MGAL_10B032605 (Signal peptidase complex catalytic subunit SEC11), Mytilus galloprovincialis [A0A8B6BZM8]

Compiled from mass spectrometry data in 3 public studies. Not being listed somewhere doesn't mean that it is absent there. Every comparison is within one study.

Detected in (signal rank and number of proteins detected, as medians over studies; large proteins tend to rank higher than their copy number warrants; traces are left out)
• hemocytes	rank 430 of 1100 (1 study)
• oocytes	rank 940 of 2700 (1 study)
• gill	rank 1300 of 3600 (1 study)